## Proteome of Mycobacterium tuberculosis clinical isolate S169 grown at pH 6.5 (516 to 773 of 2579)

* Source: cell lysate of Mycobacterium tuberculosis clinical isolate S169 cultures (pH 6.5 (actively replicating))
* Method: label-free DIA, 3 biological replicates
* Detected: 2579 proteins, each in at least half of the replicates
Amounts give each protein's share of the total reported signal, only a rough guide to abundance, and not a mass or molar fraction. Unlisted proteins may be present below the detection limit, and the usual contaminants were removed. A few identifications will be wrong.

| rank | gene | description | share (ppm) |
| --- | --- | --- | --- |
| 516 | Rv0044c | Possible oxidoreductase | 400 |
| 517 | Rv1140 | Probable integral membrane protein | 400 |
| 518 | apt | Adenine phosphoribosyltransferase | 400 |
| 519 | esxW | ESAT-6-like protein EsxW | 400 |
| 520 | secA1 | Protein translocase subunit SecA 1 | 400 |
| 521 | rplS | Large ribosomal subunit protein bL19 | 400 |
| 522 | Rv0571c | Putative phosphoribosyl transferase Rv0571c | 400 |
| 523 | ndhA | Type II NADH:quinone oxidoreductase NdhA | 400 |
| 524 | lipN | Carboxylic ester hydrolase LipN | 390 |
| 525 | xthA | Probable exodeoxyribonuclease III protein XthA (Exonuclease III) (EXO III) (AP endonuclease VI) | 390 |
| 526 | Rv1218c | Multidrug efflux system ATP-binding protein Rv1218c | 390 |
| 527 | prcB | Proteasome subunit beta | 390 |
| 528 | whiA | Probable cell division protein WhiA | 390 |
| 529 | Rv2564 | Uncharacterized ABC transporter ATP-binding protein Rv2564 | 390 |
| 530 | Rv2004c | Uncharacterized protein Rv2004c | 390 |
| 531 | Rv0308 | Probable conserved integral membrane protein | 390 |
| 532 | Rv1829 | Uncharacterized protein Rv1829 | 390 |
| 533 | fabD | Malonyl CoA-acyl carrier protein transacylase | 390 |
| 534 | korA | 2-oxoglutarate oxidoreductase subunit KorA | 390 |
| 535 | pyrG | CTP synthase | 390 |
| 536 | pknA | Serine/threonine-protein kinase PknA | 390 |
| 537 | proA | Gamma-glutamyl phosphate reductase | 390 |
| 538 | Rv2175c | DNA-binding protein Rv2175c | 390 |
| 539 | Rv1234 | Probable transmembrane protein | 390 |
| 540 | mscL | Large-conductance mechanosensitive channel | 390 |
| 541 | atpF | ATP synthase subunit b | 390 |
| 542 | esxO | ESAT-6-like protein EsxO | 380 |
| 543 | Rv1703c | Probable O-methyltransferase Rv1703c | 380 |
| 544 | Rv2952 | Phthiotriol/phenolphthiotriol dimycocerosates methyltransferase | 380 |
| 545 | glpQ1 | Probable glycerophosphodiester phosphodiesterase 1 | 380 |
| 546 | Rv1006 | Secreted protein | 380 |
| 547 | rip3 | Putative zinc metalloprotease Rip3 | 380 |
| 548 | Rv2061c | Conserved protein | 380 |
| 549 | purH | Bifunctional purine biosynthesis protein PurH | 380 |
| 550 | Rv1159A | Putative pterin-4-alpha-carbinolamine dehydratase | 370 |
| 551 | gnd2 | Probable 6-phosphogluconate dehydrogenase,decarboxylating Gnd2 | 370 |
| 552 | rmlA | Glucose-1-phosphate thymidylyltransferase | 370 |
| 553 | fbpC | Diacylglycerol acyltransferase/mycolyltransferase Ag85C | 370 |
| 554 | Rv0347 | Probable conserved membrane protein | 370 |
| 555 | fadD5 | Probable fatty-acid-CoA ligase FadD5 (Fatty-acid-CoA synthetase) (Fatty-acid-CoA synthase) | 370 |
| 556 | lpdA | NAD(P)H dehydrogenase (quinone) | 370 |
| 557 | gyrB | DNA gyrase subunit B | 370 |
| 558 | fadD7 | Probable fatty-acid-CoA ligase FadD7 (Fatty-acid-CoA synthetase) (Fatty-acid-CoA synthase) | 370 |
| 559 | nuoB | NADH-quinone oxidoreductase subunit B | 370 |
| 560 | Rv2955c | Conserved protein | 370 |
| 561 | purQ | Phosphoribosylformylglycinamidine synthase subunit PurQ | 370 |
| 562 | dapA | 4-hydroxy-tetrahydrodipicolinate synthase | 360 |
| 563 | lpqG | Probable conserved lipoprotein LpqG | 360 |
| 564 | alaS | Alanine--tRNA ligase | 360 |
| 565 | dut | Deoxyuridine 5'-triphosphate nucleotidohydrolase | 360 |
| 566 | leuC | 3-isopropylmalate dehydratase large subunit | 360 |
| 567 | ribD | Riboflavin biosynthesis protein RibD | 360 |
| 568 | htm | 2-heptyl-1-hydroxyquinolin-4(1H)-one methyltransferase | 360 |
| 569 | Rv2468c | Uncharacterized protein Rv2468c | 360 |
| 570 | purD | Phosphoribosylamine--glycine ligase | 360 |
| 571 | Rv2294 | Putative cystathionine beta-lyase | 360 |
| 572 | prfB | Peptide chain release factor 2 | 360 |
| 573 | atsG | Probable sulfatase | 360 |
| 574 | pca | Pyruvate carboxylase | 360 |
| 575 | Rv1220c | Probable O-methyltransferase Rv1220c | 360 |
| 576 | fadD6 | Medium/long-chain-fatty-acid--CoA ligase FadD6 | 360 |
| 577 | Rv3528c | Methyltransferase | 360 |
| 578 | plsC | Phospholipid/glycerol acyltransferase domain-containing protein | 360 |
| 579 | cut6 | Carboxylesterase/lipase Culp6 | 350 |
| 580 | Rv1401 | Lysoplasmalogenase | 350 |
| 581 | Rv0250c | Uncharacterized protein Rv0250c | 350 |
| 582 | tpx | Thiol peroxidase | 350 |
| 583 | Rv3671c | Serine protease Rv3671c | 350 |
| 584 | fadA6 | Steroid 3-ketoacyl-CoA thiolase FadA6 | 350 |
| 585 | Rv1324 | Uncharacterized protein Rv1324 | 350 |
| 586 | rpmD | Large ribosomal subunit protein uL30 | 350 |
| 587 | proS | Proline--tRNA ligase | 350 |
| 588 | lppZ | Probable conserved lipoprotein LppZ | 350 |
| 589 | rpmF | Large ribosomal subunit protein bL32 | 350 |
| 590 | nuoE | NADH-quinone oxidoreductase subunit E | 350 |
| 591 | Rv0513 | Possible conserved transmembrane protein | 350 |
| 592 | Rv0731c | Putative S-adenosyl-L-methionine-dependent methyltransferase Rv0731c | 340 |
| 593 | embC | Probable arabinosyltransferase C | 340 |
| 594 | Rv1780 | Conserved protein | 340 |
| 595 | rbpA | RNA polymerase-binding protein RbpA | 340 |
| 596 | lucA | Lipid uptake coordinator A | 340 |
| 597 | Rv1264 | pH-sensitive adenylate cyclase Rv1264 | 340 |
| 598 | dprE1 | Decaprenylphosphoryl-beta-D-ribose oxidase | 340 |
| 599 | Rv3485c | Probable short-chain type dehydrogenase/reductase | 340 |
| 600 | eccE5 | ESX-5 secretion system protein EccE5 | 340 |
| 601 | fabH | Mycobacterial beta-ketoacyl-[acyl-carrier-protein] synthase III | 340 |
| 602 | fadB4 | Probable NADPH quinone oxidoreductase FadB4 (NADPH:quinone reductase) (Zeta-crystallin) | 340 |
| 603 | Rv3401 | Uncharacterized glycosyl hydrolase Rv3401 | 340 |
| 604 | Rv0068 | Probable oxidoreductase | 340 |
| 605 | metC | Probable O-acetylhomoserine sulfhydrylase MetC (Homocysteine synthase) (O-acetylhomoserine (Thiol)-lyase) (OAH sulfhydrylase) (O-acetyl-L-homoserine sulfhydrylase) | 330 |
| 606 | polA | DNA polymerase I | 330 |
| 607 | ung | Uracil-DNA glycosylase | 330 |
| 608 | glmS | Glutamine--fructose-6-phosphate aminotransferase [isomerizing] | 330 |
| 609 | ilvA | L-threonine dehydratase biosynthetic IlvA | 330 |
| 610 | pstP | Serine/threonine protein phosphatase PstP | 330 |
| 611 | secA2 | Protein translocase subunit SecA 2 | 330 |
| 612 | ilvE | Branched-chain-amino-acid aminotransferase | 330 |
| 613 | trxB1 | Thioredoxin | 330 |
| 614 | Rv2466c | Thioredoxin-like reductase Rv2466c | 330 |
| 615 | hip1 | Serine protease Hip1 | 330 |
| 616 | Rv1875 | Conserved protein | 330 |
| 617 | fadD23 | Long-chain-fatty-acid--AMP ligase FadD23 | 330 |
| 618 | Rv2627c | Uncharacterized protein Rv2627c | 330 |
| 619 | Rv3193c | UPF0182 protein Rv3193c | 330 |
| 620 | Rv0687 | Uncharacterized NAD-dependent oxidoreductase Rv0687 | 330 |
| 621 | Rv0991c | Conserved serine rich protein | 330 |
| 622 | glnH | Probable glutamine-binding lipoprotein GlnH (GLNBP) | 330 |
| 623 | Rv1888c | Possible transmembrane protein | 320 |
| 624 | clpX | ATP-dependent Clp protease ATP-binding subunit ClpX | 320 |
| 625 | hisF | Imidazole glycerol phosphate synthase subunit HisF | 320 |
| 626 | hpf | Ribosome hibernation promotion factor | 320 |
| 627 | yrbE1A | Conserved integral membrane protein YrbE1A | 320 |
| 628 | aftC | Alpha-(1->3)-arabinofuranosyltransferase | 320 |
| 629 | hisB | Imidazoleglycerol-phosphate dehydratase | 320 |
| 630 | Rv0140 | Conserved protein | 320 |
| 631 | Rv2219 | Uncharacterized protein Rv2219 | 320 |
| 632 | kdc | Alpha-keto-acid decarboxylase | 320 |
| 633 | Rv1769 | Conserved protein | 320 |
| 634 | khpA | RNA-binding protein KhpA | 320 |
| 635 | Rv0484c | Uncharacterized oxidoreductase Rv0484c | 320 |
| 636 | dnaX | DNA polymerase III subunit gamma/tau | 320 |
| 637 | Rv0356c | Acyl-coenzyme A thioesterase THEM4 | 320 |
| 638 | orn | Oligoribonuclease | 320 |
| 639 | Rv2030c | Uncharacterized protein Rv2030c | 310 |
| 640 | mraY | Phospho-N-acetylmuramoyl-pentapeptide-transferase | 310 |
| 641 | Rv0177 | Probable conserved Mce associated protein | 310 |
| 642 | Rv2035 | Activator of Hsp90 ATPase homologue 1/2-like C-terminal domain-containing protein | 310 |
| 643 | guaB3 | Uncharacterized oxidoreductase Rv3410c | 310 |
| 644 | Rv3197 | Probable conserved ATP-binding protein ABC transporter | 310 |
| 645 | Rv0412c | Possible conserved membrane protein | 310 |
| 646 | manA | mannose-6-phosphate isomerase | 310 |
| 647 | crgA | Cell division protein CrgA | 310 |
| 648 | mec | CysO-cysteine peptidase | 310 |
| 649 | mpt53 | Soluble secreted antigen MPT53 | 310 |
| 650 | secD | Protein translocase subunit SecD | 310 |
| 651 | gatB | Aspartyl/glutamyl-tRNA(Asn/Gln) amidotransferase subunit B | 310 |
| 652 | pknG | Serine/threonine-protein kinase PknG | 310 |
| 653 | Rv0613c | Uncharacterized protein | 310 |
| 654 | secF | Protein translocase subunit SecF | 310 |
| 655 | Rv3920c | Conserved protein similar to jag protein | 310 |
| 656 | parB | Probable chromosome-partitioning protein ParB | 310 |
| 657 | purC | Phosphoribosylaminoimidazole-succinocarboxamide synthase | 310 |
| 658 | Rv0187 | Catechol O-methyltransferase | 310 |
| 659 | sigA | RNA polymerase sigma factor SigA | 310 |
| 660 | Rv0360c | Conserved protein | 310 |
| 661 | Rv2624c | Universal stress protein Rv2624c | 310 |
| 662 | metZ | O-succinylhomoserine sulfhydrylase | 300 |
| 663 | fadD36 | Probable fatty-acid-CoA ligase FadD36 (Fatty-acid-CoA synthetase) (Fatty-acid-CoA synthase) | 300 |
| 664 | gatA | Glutamyl-tRNA(Gln) amidotransferase subunit A | 300 |
| 665 | Rv0383c |  | 300 |
| 666 | Rv0479c | Uncharacterized protein Rv0479c | 300 |
| 667 | thyX | Flavin-dependent thymidylate synthase | 300 |
| 668 | eccB1 | ESX-1 secretion system ATPase EccB1 | 300 |
| 669 | Rv1774 | Probable oxidoreductase | 300 |
| 670 | sdhA | Succinate dehydrogenase flavoprotein subunit | 300 |
| 671 | eccCb1 | ESX-1 secretion system protein EccCb1 | 300 |
| 672 | chdC | Coproheme decarboxylase | 300 |
| 673 | nuoC | NADH-quinone oxidoreductase subunit C | 300 |
| 674 | Rv3104c | Possible conserved transmembrane protein | 300 |
| 675 | Rv1476 | Membrane protein Rv1476 | 300 |
| 676 | Rv3015c | Cobalamin-independent methionine synthase MetE C-terminal/archaeal domain-containing protein | 300 |
| 677 | fhaB | FHA domain-containing protein FhaB | 300 |
| 678 | citE | Citrate lyase subunit beta-like protein | 300 |
| 679 | Rv2993c | Protein Rv2993c | 300 |
| 680 | argC | N-acetyl-gamma-glutamyl-phosphate reductase | 300 |
| 681 | pafB | Protein PafB | 290 |
| 682 | mycP3 | Mycosin-3 | 290 |
| 683 | secY | Protein translocase subunit SecY | 290 |
| 684 | yrbE4A | Conserved integral membrane protein YrbE4A. Possible ABC transporter | 290 |
| 685 | gnd1 | 6-phosphogluconate dehydrogenase, decarboxylating | 290 |
| 686 | Rv3863 | FHA domain-containing protein | 290 |
| 687 | Rv1924c | TIGR02611 family protein | 290 |
| 688 | Rv3168 | Putative aminoglycoside phosphotransferase | 290 |
| 689 | Rv1455 | Conserved protein | 290 |
| 690 | coaBC | Coenzyme A biosynthesis bifunctional protein CoaBC | 290 |
| 691 | fadE15 | Broad-specificity linear acyl-CoA dehydrogenase FadE5 | 290 |
| 692 | Rv2345 | UPF0603 protein Rv2345 | 290 |
| 693 | Rv0386 | Probable transcriptional regulatory protein (Probably LuxR/UhpA-family) | 290 |
| 694 | lexA | LexA repressor | 290 |
| 695 | nrdZ | Vitamin B12-dependent ribonucleoside-diphosphate reductase | 290 |
| 696 | Rv2251 | Possible flavoprotein | 290 |
| 697 | ribE | Riboflavin synthase | 290 |
| 698 | cinA | CinA-like protein | 290 |
| 699 | corA | Magnesium transport protein CorA | 290 |
| 700 | mviN | Probable peptidoglycan biosynthesis protein MviN | 290 |
| 701 | Rv1097c | Probable membrane glycine and proline rich protein | 290 |
| 702 | Rv3755c | Conserved protein | 280 |
| 703 | ppsC | Phenolphthiocerol/phthiocerol polyketide synthase subunit C | 280 |
| 704 | tesB1 | Probable acyl-CoA thioesterase II TesB1 | 280 |
| 705 | msrA | Peptide methionine sulfoxide reductase MsrA | 280 |
| 706 | ispD | 2-C-methyl-D-erythritol 4-phosphate cytidylyltransferase | 280 |
| 707 | Rv2449c | Putative trans-acting enoyl reductase Rv2449c | 280 |
| 708 | Rv0713 | Probable conserved transmembrane protein | 280 |
| 709 | lprF | Putative diacylated glycolipid transporter LprF | 280 |
| 710 | Rv3311 | Conserved protein | 280 |
| 711 | ppnK | NAD kinase | 280 |
| 712 | Rv1056 | Conserved protein | 280 |
| 713 | Rv2000 | Uncharacterized protein Rv2000 | 280 |
| 714 | dprE2 | Decaprenylphosphoryl-2-keto-beta-D-erythro-pentose reductase | 280 |
| 715 | murD | UDP-N-acetylmuramoylalanine--D-glutamate ligase | 280 |
| 716 | Rv0474 | Uncharacterized HTH-type transcriptional regulator Rv0474 | 280 |
| 717 | rskA | Anti-sigma-K factor RskA | 280 |
| 718 | purM | Phosphoribosylformylglycinamidine cyclo-ligase | 280 |
| 719 | Rv0686 | Probable membrane protein | 280 |
| 720 | Rv2765 | Probable alanine rich hydrolase | 280 |
| 721 | pheA | Prephenate dehydratase | 280 |
| 722 | mpt83 | Cell surface glycolipoprotein MPT83 | 280 |
| 723 | ino1 | Inositol-3-phosphate synthase | 280 |
| 724 | rimP | Ribosome maturation factor RimP | 270 |
| 725 | Rv2297 | Uncharacterized protein Rv2297 | 270 |
| 726 | Rv2857c | Probable short-chain type dehydrogenase/reductase | 270 |
| 727 | fadE21 | Probable acyl-CoA dehydrogenase FadE21 | 270 |
| 728 | rpmI | Large ribosomal subunit protein bL35 | 270 |
| 729 | pknB | Serine/threonine-protein kinase PknB | 270 |
| 730 | Rv3134c | Universal stress protein Rv3134c | 270 |
| 731 | Rv2229c | Uncharacterized protein Rv2229c | 270 |
| 732 | Rv3699 | 2-heptyl-1-hydroxyquinolin-4(1H)-one methyltransferase | 270 |
| 733 | pntB | NAD(P) transhydrogenase subunit beta | 270 |
| 734 | Rv0968 | Uncharacterized protein Rv0968 | 270 |
| 735 | ffh | Signal recognition particle protein | 270 |
| 736 | amiA1 | Possible N-acyl-L-amino acid amidohydrolase AmiA1 (N-acyl-L-amino acid aminohydrolase) | 270 |
| 737 | embA | Probable arabinosyltransferase A | 270 |
| 738 | fadE16 | Possible acyl-CoA dehydrogenase FadE16 | 270 |
| 739 | Rv0769 | Uncharacterized oxidoreductase Rv0769 | 270 |
| 740 | cyp142 | Steroid C26-monooxygenase | 270 |
| 741 | serC | Phosphoserine aminotransferase | 270 |
| 742 | trpE | Anthranilate synthase component 1 | 270 |
| 743 | serS | Serine--tRNA ligase | 270 |
| 744 | Rv2230c | GTP cyclohydrolase 1 type 2 homolog | 270 |
| 745 | thrC | Threonine synthase | 270 |
| 746 | Rv1627c | Probable nonspecific lipid-transfer protein | 270 |
| 747 | embB | Probable arabinosyltransferase B | 270 |
| 748 | Rv3726 | Possible dehydrogenase | 270 |
| 749 | Rv3732 | Conserved protein | 270 |
| 750 | bagB | ATPase BagB | 270 |
| 751 | mce1C | Mce-family protein Mce1C | 270 |
| 752 | Rv0927c | Uncharacterized oxidoreductase Rv0927c | 260 |
| 753 | Rv3200c | Possible transmembrane cation transporter | 260 |
| 754 | ephD | Probable oxidoreductase EphD | 260 |
| 755 | wbbL | N-acetylglucosaminyl-diphospho-decaprenol L-rhamnosyltransferase | 260 |
| 756 | eccA5 | ESX-5 secretion system protein EccA5 | 260 |
| 757 | echA9 | 3-hydroxyisobutyryl-CoA hydrolase | 260 |
| 758 | Rv3369 | Conserved protein | 260 |
| 759 | hisD | Histidinol dehydrogenase | 260 |
| 760 | Rv0433 | Putative glutamate--cysteine ligase 2 | 260 |
| 761 | Rv2732c | Probable conserved transmembrane protein | 260 |
| 762 | ald | Alanine dehydrogenase | 260 |
| 763 | ftsH | ATP-dependent zinc metalloprotease FtsH | 260 |
| 764 | Rv2699c | dUTPase | 260 |
| 765 | gadB | Glutamate decarboxylase | 260 |
| 766 | serB2 | Phosphoserine phosphatase SerB2 | 260 |
| 767 | Rv0200 | Possible conserved transmembrane protein | 260 |
| 768 | murG | UDP-N-acetylglucosamine--N-acetylmuramyl-(pentapeptide) pyrophosphoryl-undecaprenol N-acetylglucosamine transferase | 260 |
| 769 | prrA | Transcriptional regulatory protein PrrA | 260 |
| 770 | purN | Phosphoribosylglycinamide formyltransferase | 260 |
| 771 | fabG5 | Probable short-chain type dehydrogenase/reductase | 260 |
| 772 | Rv0531 | Possible conserved membrane protein | 260 |
| 773 | glmM | Phosphoglucosamine mutase | 260 |